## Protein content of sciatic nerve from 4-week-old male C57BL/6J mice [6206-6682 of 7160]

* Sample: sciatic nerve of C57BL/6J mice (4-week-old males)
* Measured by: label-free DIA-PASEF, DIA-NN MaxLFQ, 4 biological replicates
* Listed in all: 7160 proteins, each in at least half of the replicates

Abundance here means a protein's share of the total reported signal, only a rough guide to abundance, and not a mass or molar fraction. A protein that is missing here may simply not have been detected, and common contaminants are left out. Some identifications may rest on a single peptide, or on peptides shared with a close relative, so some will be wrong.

Xrcc1: 4.2 ppm; Foxo1: 4.2 ppm; Wdr33: 4.2 ppm; Znf428: 4.2 ppm; Plcg2: 4.2 ppm; Etnk1: 4.2 ppm; Bop1: 4.2 ppm; Smdt1: 4.2 ppm; Tmem175: 4.2 ppm; Slc7a1: 4.2 ppm, found in 3 of 4; Dph2: 4.2 ppm; Lhfpl6: 4.2 ppm; Atg101: 4.2 ppm; Lrrc17: 4.2 ppm; Nelfcd: 4.2 ppm; Focad: 4.2 ppm; Foxo3: 4.2 ppm; Cwf19l1: 4.2 ppm; Ddrgk1: 4.2 ppm; Pde8a: 4.2 ppm; Vcpkmt: 4.2 ppm; Mrpl44: 4.2 ppm.
Ptp4a2: 4.2 ppm, found in 2 of 4; Apc: 4.2 ppm; Coprs: 4.2 ppm; Pi4kb: 4.2 ppm; Ppp1r3a: 4.2 ppm, found in 2 of 4; Nop2: 4.2 ppm; Cars2: 4.2 ppm; Large1: 4.2 ppm; Tcp11l2: 4.2 ppm; Abca1: 4.2 ppm; Ehmt2: 4.1 ppm; Lias: 4.1 ppm; Usp40: 4.1 ppm; Mrpl16: 4.1 ppm; Glb1l: 4.1 ppm, found in 3 of 4; Bet1l: 4.1 ppm; Dnal1: 4.1 ppm; Gramd1a: 4.1 ppm; Irak3: 4.1 ppm; Bnip3: 4.1 ppm; Lrrc4b: 4.1 ppm; Asb1: 4.1 ppm, found in 3 of 4.
Fbln7: 4.1 ppm; Pfdn6: 4.1 ppm; Tmem115: 4.1 ppm; Pak1ip1: 4.1 ppm; Tmem62: 4.1 ppm; Tlcd4: 4.1 ppm; Nos3: 4.1 ppm; Ap5z1: 4.1 ppm; Snx14: 4.1 ppm; Ahr: 4.1 ppm; Xylb: 4.1 ppm; S1pr3: 4.1 ppm; Pold2: 4.1 ppm; Pard6b: 4.1 ppm, found in 3 of 4; Rnasel: 4.1 ppm; Sh3bp4: 4.1 ppm; Tsr1: 4.1 ppm; Slc25a29: 4.1 ppm; Rcbtb1: 4.1 ppm; Ipo13: 4.1 ppm; Hat1: 4.1 ppm; Lztr1: 4.1 ppm.
Spp2: 4.1 ppm; Ctcf: 4 ppm; Vamp4: 4 ppm; Bysl: 4 ppm; Morf4l1: 4 ppm; Cpne8: 4 ppm; Ddx41: 4 ppm; Cic: 4 ppm; Klhl9: 4 ppm; Nprl3: 4 ppm; Pigk: 4 ppm; Pstk: 4 ppm; Arhgap27: 4 ppm; Cep112: 4 ppm; Mettl3: 4 ppm; Myrip: 4 ppm, found in 3 of 4; Smg8: 4 ppm; Fhip1a: 4 ppm, found in 2 of 4; Gtf2e2: 4 ppm; Tgfbr1: 4 ppm; Mark4: 4 ppm; Sting1: 4 ppm.
Arhgap21: 4 ppm; Mier1: 4 ppm; Steep1: 4 ppm; Cpxm2: 4 ppm; Atg2a: 4 ppm; Ppp1r14c: 4 ppm; Dnaaf9: 4 ppm; Nle1: 4 ppm; Slc38a2: 4 ppm; Dda1: 4 ppm, found in 3 of 4; Isoc2b: 4 ppm; Taf9b: 4 ppm; Metap1d: 3.9 ppm; Cdkal1: 3.9 ppm; Slc25a40: 3.9 ppm; Hpf1: 3.9 ppm; Cabp1: 3.9 ppm; Proz: 3.9 ppm, found in 3 of 4; Ttc7a: 3.9 ppm; Yif1a: 3.9 ppm; Mrps2: 3.9 ppm, found in 3 of 4; Slc16a3: 3.9 ppm, found in 3 of 4.
Clec2d: 3.9 ppm; Ercc4: 3.9 ppm; Gfm2: 3.9 ppm; Bbs1: 3.9 ppm; Yipf3: 3.9 ppm; Gpn1: 3.9 ppm; Nop16: 3.9 ppm, found in 2 of 4; Kcna6: 3.9 ppm; Mthfs: 3.9 ppm; Npr3: 3.9 ppm; Pik3ap1: 3.9 ppm; Rasa4: 3.9 ppm; Nova1: 3.9 ppm; Cdr2: 3.9 ppm; Smyd2: 3.9 ppm; Exd2: 3.9 ppm; Mtmr14: 3.9 ppm; Map4k3: 3.9 ppm; Dennd11: 3.8 ppm; Fam76a: 3.8 ppm; Qpct: 3.8 ppm; Lrp4: 3.8 ppm.
Yy1: 3.8 ppm; Sdf2l1: 3.8 ppm; Ric8b: 3.8 ppm; Ints4: 3.8 ppm; Stk11: 3.8 ppm; Ttbk2: 3.8 ppm; Svs3a: 3.8 ppm, found in 2 of 4; Pla2g6: 3.8 ppm; Casp12: 3.8 ppm; Morf4l2: 3.8 ppm, found in 3 of 4; Ube2b: 3.8 ppm; D6Wsu163e: 3.8 ppm; Slc1a3: 3.8 ppm; Myl6b: 3.8 ppm; Vezt: 3.8 ppm; Nbn: 3.8 ppm; Depdc5: 3.8 ppm; Scaf1: 3.8 ppm; Dgkq: 3.8 ppm; Vrk2: 3.8 ppm; Mgat2: 3.8 ppm; Mrps18b: 3.8 ppm.
Hdac7: 3.8 ppm; Ror2: 3.7 ppm; Clec16a: 3.7 ppm, found in 3 of 4; Trim67: 3.7 ppm, found in 3 of 4; Terf2ip: 3.7 ppm; Isy1: 3.7 ppm; Ankrd2: 3.7 ppm; Slit3: 3.7 ppm; Slc41a3: 3.7 ppm; Flrt3: 3.7 ppm; Apba2: 3.7 ppm; Dock2: 3.7 ppm; Cdkn1c: 3.7 ppm; Ubqln4: 3.7 ppm; Fras1: 3.7 ppm, found in 3 of 4; Dse: 3.7 ppm, found in 3 of 4; Kctd6: 3.7 ppm; Gpatch11: 3.7 ppm; Mau2: 3.7 ppm; Gbp5: 3.7 ppm; Phka2: 3.7 ppm; Tmem47: 3.7 ppm, found in 2 of 4.
Nelfa: 3.7 ppm; Cldn5: 3.7 ppm, found in 3 of 4; Pkig: 3.7 ppm; Pros1: 3.7 ppm; Mnat1: 3.7 ppm; Dennd1b: 3.7 ppm; Kctd5: 3.7 ppm; Rab7b: 3.7 ppm; Ncor1: 3.7 ppm; Phax: 3.7 ppm; Patl1: 3.6 ppm; Cd209b: 3.6 ppm; Kctd9: 3.6 ppm; Ndst1: 3.6 ppm; Dhrs13: 3.6 ppm; Xpo6: 3.6 ppm; Get1: 3.6 ppm; Lsm1: 3.6 ppm; Elac1: 3.6 ppm; Mcm7: 3.6 ppm; Sap30bp: 3.6 ppm; Rbm28: 3.6 ppm.
Mcm2: 3.6 ppm; Vps37a: 3.6 ppm; Prpf38a: 3.6 ppm; Gtf2h4: 3.6 ppm; Znf22: 3.6 ppm; Tsc22d1: 3.6 ppm; Ssc5d: 3.6 ppm; Nek6: 3.6 ppm; Rfesd: 3.6 ppm; Gfra3: 3.6 ppm; Plcd4: 3.6 ppm; Pus1: 3.6 ppm; Rab11fip2: 3.6 ppm; Pard6g: 3.6 ppm, found in 3 of 4; Rspry1: 3.6 ppm; Rasgrp2: 3.6 ppm; Wasf3: 3.6 ppm; Tmco4: 3.6 ppm; Ppfibp2: 3.6 ppm; Cys1: 3.6 ppm; Clic5: 3.6 ppm; Bap18: 3.6 ppm.
Ift172: 3.6 ppm; Twsg1: 3.5 ppm; Fchsd1: 3.5 ppm; Lacc1: 3.5 ppm; Mef2a/Mef2d: 3.5 ppm; Ear1: 3.5 ppm; Fcgr2: 3.5 ppm; Necab1: 3.5 ppm; B3gat3: 3.5 ppm; Papola: 3.5 ppm; Pik3ip1: 3.5 ppm; Ankrd39: 3.5 ppm; Idnk: 3.5 ppm; Relb: 3.5 ppm; Scaf8: 3.5 ppm; Slc49a4: 3.5 ppm, found in 3 of 4; Loxl3: 3.5 ppm; Wnt6: 3.5 ppm; Alox15: 3.5 ppm; Med18: 3.5 ppm, found in 3 of 4; Kbtbd3: 3.5 ppm; Ubp1: 3.5 ppm.
Hif1an: 3.5 ppm; Cdkn2c: 3.5 ppm; N4bp1: 3.5 ppm; Pcmtd2: 3.5 ppm; Smg1: 3.5 ppm; Mrpl43: 3.5 ppm; Nacc1: 3.4 ppm; Calm4: 3.4 ppm; Cep41: 3.4 ppm; Bfar: 3.4 ppm; Qtrt2: 3.4 ppm; Vgf: 3.4 ppm; Ccdc8: 3.4 ppm; Dnajc25: 3.4 ppm; Spock1: 3.4 ppm; Nat8l: 3.4 ppm, found in 3 of 4; Cradd: 3.4 ppm; Prr5: 3.4 ppm; Mkln1: 3.4 ppm; Dusp29: 3.4 ppm, found in 3 of 4; Ints10: 3.4 ppm; Gemin5: 3.4 ppm.
Dennd6a: 3.4 ppm; Rpe: 3.4 ppm; Mgrn1: 3.4 ppm; Josd1: 3.4 ppm, found in 3 of 4; Ctdspl: 3.4 ppm; Slc6a17: 3.4 ppm; Jmjd6: 3.4 ppm; Hcfc2: 3.4 ppm; Mrpl27: 3.4 ppm; Ctu1: 3.3 ppm; Epm2a: 3.3 ppm, found in 3 of 4; Fchsd2: 3.3 ppm; Ppm1j: 3.3 ppm; Pwp1: 3.3 ppm; Acvr1b: 3.3 ppm; Grid2ip: 3.3 ppm; Shprh: 3.3 ppm; Gtpbp8: 3.3 ppm; Abhd17c: 3.3 ppm; Trmt1l: 3.3 ppm; Mustn1: 3.3 ppm; Znf652: 3.3 ppm, found in 3 of 4.
Fbxl16: 3.3 ppm; Kat7: 3.3 ppm; Slc39a10: 3.3 ppm; Ly6c1: 3.3 ppm; Nek8: 3.3 ppm; Lrrc25: 3.3 ppm; Synpo2l: 3.3 ppm, found in 2 of 4; Med20: 3.3 ppm; R3hcc1: 3.3 ppm; Lurap1: 3.3 ppm; Cnot8: 3.3 ppm, found in 3 of 4; Cldn22: 3.3 ppm; St3gal2: 3.2 ppm, found in 3 of 4; Il10rb: 3.2 ppm; Klhdc4: 3.2 ppm; Rgp1: 3.2 ppm; Soga1: 3.2 ppm; Cib1: 3.2 ppm; Alkbh5: 3.2 ppm; Ddn: 3.2 ppm; Cpt1c: 3.2 ppm, found in 3 of 4; Irf9: 3.2 ppm, found in 3 of 4.
Ust: 3.2 ppm; Pdcd11: 3.2 ppm; Chn2: 3.2 ppm; Fem1aa: 3.2 ppm; Nopchap1: 3.2 ppm; Brk1: 3.2 ppm; Ankrd52: 3.2 ppm; C1qtnf9: 3.2 ppm; Slc12a6: 3.2 ppm; Zc3hav1l: 3.2 ppm; Nlgn3: 3.2 ppm; Uxt: 3.2 ppm; Slc9a7: 3.2 ppm; Pyhin1: 3.2 ppm; Sdhc: 3.2 ppm; Tox4: 3.2 ppm; Gtdc1: 3.2 ppm; Iqsec2: 3.1 ppm; Chd8: 3.1 ppm; Cyb5r4: 3.1 ppm; Ppp1r10: 3.1 ppm; S1pr2: 3.1 ppm.
Fastkd2: 3.1 ppm; Fgd4: 3.1 ppm; Yrdc: 3.1 ppm; Pyroxd2: 3.1 ppm; Ankrd13b: 3.1 ppm; Wdr19: 3.1 ppm; Mettl21A: 3.1 ppm; Cdc42ep3: 3.1 ppm; Ranbp6: 3.1 ppm, found in 3 of 4; H2-Q8/H2-Q9: 3.1 ppm; Tbc1d12: 3.1 ppm; Srek1: 3.1 ppm; Dnaaf10: 3.1 ppm; Dcaf1: 3.1 ppm, found in 2 of 4; Depdc7: 3.1 ppm; Ppp1r16a: 3.1 ppm, found in 3 of 4; Prrc2b: 3.1 ppm; Tiam1: 3.1 ppm; Elovl7: 3.1 ppm; Prss23: 3.1 ppm; Actr8: 3.1 ppm; F5: 3.1 ppm.
Smc4: 3 ppm; Fnbp4: 3 ppm; Aff4: 3 ppm, found in 2 of 4; Hsd11b1: 3 ppm; Zfand5: 3 ppm; Slc25a19: 3 ppm; Fcgr3: 3 ppm, found in 3 of 4; Traf6: 3 ppm; Gramd1b: 3 ppm; Ciao3: 3 ppm; Znf185: 3 ppm, found in 3 of 4; Paf1: 3 ppm; Ldhd: 3 ppm; Vav1: 3 ppm, found in 3 of 4; Hcn2: 3 ppm; Tp53bp2: 3 ppm; Polr3f: 3 ppm; Eed: 3 ppm; Llph: 3 ppm; Extl3: 3 ppm, found in 3 of 4; Smg7: 3 ppm; Tmem59: 3 ppm, found in 3 of 4.
Gtf2f2: 3 ppm; Iba57: 3 ppm; Nmnat3: 3 ppm; Mrpl3: 3 ppm; Nedd9: 3 ppm; Plxna3: 3 ppm; Cd48: 3 ppm; Nxt2: 3 ppm; Ddx56: 3 ppm; Ltc4s: 3 ppm; Spats2: 3 ppm; Hps3: 3 ppm; Bbs7: 3 ppm; Lrrtm4: 3 ppm; Mtnd2: 3 ppm; Clvs2: 3 ppm; Cnnm4: 3 ppm; Dennd2a: 3 ppm; Mettl1: 2.9 ppm, found in 2 of 4; Ulk2: 2.9 ppm; Ap4e1: 2.9 ppm; Cpne4: 2.9 ppm.
Peg3: 2.9 ppm; Nsmaf: 2.9 ppm; Prrg4: 2.9 ppm, found in 2 of 4; Rybp: 2.9 ppm; Slc6a13: 2.9 ppm; Inpp5e: 2.9 ppm; Rfc1: 2.9 ppm; Dnajc21: 2.9 ppm; Pex12: 2.9 ppm, found in 3 of 4; Fmc1: 2.9 ppm; Gpalpp1: 2.9 ppm, found in 3 of 4; Laptm4a: 2.9 ppm; Gk5: 2.9 ppm, found in 3 of 4; Cavin4: 2.9 ppm, found in 3 of 4; Zmym4: 2.9 ppm; Adamts2: 2.9 ppm; Grcc10: 2.9 ppm; Cyth4: 2.9 ppm; Ablim3: 2.9 ppm; Sephs2: 2.9 ppm; Sec11c: 2.9 ppm; Guf1: 2.9 ppm.
Tmem237: 2.9 ppm; Nap1l5: 2.9 ppm; Dhx57: 2.9 ppm; Wdr59: 2.9 ppm; Txndc16: 2.9 ppm; Chuk: 2.9 ppm; P4htm: 2.9 ppm; Ttyh1: 2.8 ppm, found in 3 of 4; Ly6h: 2.8 ppm; Wdr73: 2.8 ppm; Lrrc28: 2.8 ppm; Cgn: 2.8 ppm; Rftn1: 2.8 ppm; Paxbp1: 2.8 ppm, found in 3 of 4; Rab27a: 2.8 ppm, found in 2 of 4; Ntrk2: 2.8 ppm; Sdk2: 2.8 ppm; Rpf2: 2.8 ppm; Klhl40: 2.8 ppm, found in 2 of 4; Ap4s1: 2.8 ppm, found in 3 of 4; Mrgpre: 2.8 ppm, found in 2 of 4; Ints7: 2.8 ppm, found in 3 of 4.
Nav3: 2.8 ppm, found in 3 of 4; Arfrp1: 2.8 ppm; Mrpl14: 2.8 ppm; Plek: 2.8 ppm, found in 3 of 4; Gpr180: 2.8 ppm; C1galt1: 2.8 ppm; Lad1: 2.8 ppm; Dcbld2: 2.8 ppm; Telo2: 2.7 ppm; Tmem259: 2.7 ppm; Prkab1: 2.7 ppm, found in 3 of 4; Dock4: 2.7 ppm, found in 3 of 4; Plbd1: 2.7 ppm, found in 3 of 4; Setdb1: 2.7 ppm; Tlk2: 2.7 ppm, found in 2 of 4; Ldlrap1: 2.7 ppm; Ints9: 2.7 ppm, found in 3 of 4; Clgn: 2.7 ppm; Foxred1: 2.7 ppm; Scube1: 2.7 ppm; Terf2: 2.7 ppm; Lmbrd2: 2.7 ppm.
Mettl14: 2.7 ppm, found in 3 of 4; Ap4b1: 2.7 ppm; Dpy19l3: 2.7 ppm; Rhd: 2.7 ppm, found in 3 of 4; Unc45b: 2.7 ppm, found in 2 of 4; Shisa3: 2.7 ppm; Dlg5: 2.7 ppm, found in 3 of 4; Desi1: 2.7 ppm, found in 2 of 4; Bbs4: 2.7 ppm; Gpr89: 2.7 ppm; Phrf1: 2.7 ppm, found in 3 of 4; Adgra2: 2.7 ppm; Tex10: 2.7 ppm; Phc2/Phc3: 2.7 ppm; Wdr4: 2.7 ppm, found in 3 of 4.